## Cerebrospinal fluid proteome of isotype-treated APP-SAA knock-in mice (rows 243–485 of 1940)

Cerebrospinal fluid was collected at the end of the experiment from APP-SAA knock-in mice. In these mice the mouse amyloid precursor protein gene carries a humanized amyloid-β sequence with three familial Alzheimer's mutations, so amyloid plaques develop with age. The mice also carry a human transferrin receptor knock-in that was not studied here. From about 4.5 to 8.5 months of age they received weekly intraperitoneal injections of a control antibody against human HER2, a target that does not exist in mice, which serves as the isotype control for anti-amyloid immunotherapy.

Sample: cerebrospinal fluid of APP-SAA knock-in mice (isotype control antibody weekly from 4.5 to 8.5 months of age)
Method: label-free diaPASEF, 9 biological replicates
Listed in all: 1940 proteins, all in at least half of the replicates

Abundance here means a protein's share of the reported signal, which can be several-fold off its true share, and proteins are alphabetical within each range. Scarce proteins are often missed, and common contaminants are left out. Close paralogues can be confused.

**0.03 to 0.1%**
Aamdc [Q8R0P4]; Ache [P21836]; Agrn [A2ASQ1]; Aldh1a1 [P24549]; C9 [P06683]; Cadm3 [Q99N28]; Calr [P14211]; Cant1 [Q8VCF1].
Cfl1 [P18760]; Cgref1 [Q8R1U2]; Chi3l1 [Q61362]; Cntfr [O88507]; Col1a2 [Q01149]; Col3a1 [P08121]; Ctla2a [P12399]; Ctss [O70370].
Dpp7 [Q9ET22]; Dynll2 [Q9D0M5]; Fbln5 [Q9WVH9]; Fgb [Q8K0E8]; Fgfr1 [P16092]; Gas6 [Q61592]; Gda [Q9R111]; Gstm1 [P10649].
Hba [P01942]; Hbb-bs [A8DUK4]; Hexa [P29416]; Ids [Q08890]; Igfbp5 [Q07079]; Igfbp7 [Q61581]; Igkv5-39 [A0A075B5M7]; Iglon5 [Q8HW98].
Itm2b [O89051]; Lag3 [Q61790]; Lamp1 [P11438]; Lfng [O09010]; Lgals1 [P16045]; Lgals3bp [Q07797]; Lynx1 [P0DP60]; Mup3 [P04939].
Ncam2 [O35136]; Ncan [P55066]; Ndrg4 [Q8BTG7]; Neo1 [P97798]; Pdyn [O35417]; Pglyrp2 [Q8VCS0]; Plod1 [Q9R0E2]; Pnoc [Q64387].
Prdx2 [Q61171]; Scn4b [Q7M729]; Sdf4 [Q61112]; Sema6d [Q76KF0]; Sez6l [Q6P1D5]; Shisa6 [Q3UH99]; Spock2 [Q9ER58]; Tgfbi [P82198].
Tgfbr3 [O88393]; Tmem132a [Q922P8]; Txn [P10639]; Xxylt1 [Q3U4G3]; Ywhae [P62259].

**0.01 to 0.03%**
Aco2 [Q99KI0]; Adamts1 [P97857]; Adamts3 [E9Q287]; Adgrb2 [Q8CGM1]; Ahcy [P50247]; Aldh1a2 [Q62148]; Aldoc [P05063]; Amy1 [P00687]; Ap2b1 [Q9DBG3]; Arhgdia [Q99PT1]; Arsb [P50429]; Asah2 [Q9JHE3]; Bpnt2 [Q80V26]; Btd [Q8CIF4]; C1qc [Q02105]; C2 [P21180]; C5 [P06684]; C7 [D3YXF5]; C8a [Q8K182].
C8b [Q8BH35]; C8g [Q8VCG4]; Cachd1 [Q6PDJ1]; Cacna2d2 [Q6PHS9]; Cacna2d3 [Q9Z1L5]; Cadm2 [Q8BLQ9]; Cadm4 [Q8R464]; Calb1 [P12658]; Calca [P70160]; Cbln1 [Q9R171]; Cbln3 [Q9JHG0]; Cbln4 [Q8BME9]; Ccn2 [P29268]; Cd14 [P10810]; Cd200 [O54901]; Cd44 [P15379]; Cdh11 [P55288]; Cdh4 [P39038]; Cdh8 [P97291].
Ces1b [D3Z5G7]; Cndp2 [Q9D1A2]; Cntnap4 [Q99P47]; Colec12 [Q8K4Q8]; Cotl1 [Q9CQI6]; Cpn2 [Q9DBB9]; Csf1 [P07141]; Cst6 [Q9D1B1]; Cx3cl1 [O35188]; Cxcl16 [Q8BSU2]; D430041D05Rik [A0A2R8VHF1]; Dbi [P31786]; Dld [O08749]; Dner [Q8JZM4]; Dpt [Q9QZZ6]; Edn3 [P48299]; Efemp2 [Q9WVJ9]; Efnb2 [P52800]; Egfr [Q01279].
Eno2 [P17183]; Eno3 [P21550]; F10 [O88947]; F12 [Q80YC5]; F13a1 [Q8BH61]; Fam20c [Q5MJS3]; Frrs1l [B1AXV0]; Fscn1 [Q61553]; Fth1 [P09528]; Gaa [P70699]; Galnt16 [Q9JJ61]; Ganab [Q8BHN3]; Gdi1 [P50396]; Gfap [P03995]; Gfra1 [P97785]; Gfra2 [O08842]; Gkn3 [Q9D0T7]; Gmpr2 [Q99L27]; Gns [Q8BFR4].
Gpr158 [Q8C419]; Gria4 [Q9Z2W8]; Grn [P28798]; Heg1 [E9Q7X6]; Hgfac [Q9R098]; Hsp90b1 [P08113]; Hspa8 [P63017]; Hspg2 [Q05793]; Icoslg [Q9JHJ8]; Ighg1 [P01869]; Ighv1-31 [A0A075B5V1]; Ighv1-82 [A0A0B4J1J7]; Ighv6-6 [A0A075B5T3]; Igkv1-88 [A0A140T8N1]; Igsf8 [Q8R366]; Itih1 [Q61702]; Itih3 [Q61704]; Itih4 [A6X935]; Kiaa0319l [Q8K135].
Klkb1 [P26262]; Kng2 [Q6S9I3]; L1cam [P11627]; Lama2 [Q60675]; Lamb2 [Q61292]; Lamc1 [P02468]; Lamp2 [P17047]; Ldha [P06151]; Ldlr [P35951]; Lepr [P48356]; Lgi1 [Q9JIA1]; Lgmn [O89017]; Lifr [P42703]; Lrp1 [Q91ZX7]; Lrrn1 [Q61809]; Lrtm2 [Q8BGX3]; Ltbp4 [Q8K4G1]; Mag [P20917]; Man2a2 [Q8BRK9].
Man2b2 [O54782]; Mdh1 [P14152]; Megf10 [Q6DIB5]; Memo1 [Q91VH6]; Mfge8 [P21956]; Mgat2 [Q921V5]; Minpp1 [Q9Z2L6]; Mmp17 [Q9R0S3]; Mmp2 [P33434]; Mrc2 [Q64449]; Mydgf [Q9CPT4]; Nherf1 [P70441]; Nid1 [P10493]; Nlgn4l [B0F2B4]; Nme2 [Q01768]; Nptn [P97300]; Npy [P57774]; Nsg1 [Q62092]; Oaf [Q8QZR4].
Olfml3 [Q8BK62]; Omd [O35103]; Park7 [Q99LX0]; Pcdh1 [Q8CFX3]; Pcp4 [P63054]; Pcsk1 [P63239]; Pcsk2 [P21661]; Pfn1 [P62962]; Pgam1 [Q9DBJ1]; Pgk1 [P09411]; Pi16 [Q9ET66]; Pon1 [P52430]; Prap1 [Q80XD8]; Prdx1 [P35700]; Ptma [P26350]; Ptprd [Q64487]; Qdpr [Q8BVI4]; Qpct [Q9CYK2]; Rab15 [Q8K386].
Rbp1 [Q00915]; Rgma [Q6PCX7]; Rida [P52760]; Rnaset2a/Rnaset2b [C0HKG5]; Robo1 [O89026]; Rtn4rl1 [Q8K0S5]; Sema3e [P70275]; Sema4b [Q62179]; Sez6 [Q7TSK2]; Sfn [O70456]; Slc39a6 [Q8C145]; Spint2 [Q9WU03]; Spock1 [Q62288]; Spock3 [Q8BKV0]; Spon1 [Q8VCC9]; Spon2 [Q8BMS2]; Spring1 [Q8BTG6]; St8sia5 [P70126]; SWISS-PROT:P02538 [CON44].
SWISS-PROT:P13647 [CON37]; Thbs4 [Q9Z1T2]; Tnfrsf12a [Q9CR75]; Tpi1 [P17751]; Tpp1 [O89023]; Tuba1a [P68369]; Tuba4a [P68368]; Vcam1 [P29533]; Vstm2b [Q9JME9]; Wfdc18 [P62810]; Wfdc2 [Q9DAU7].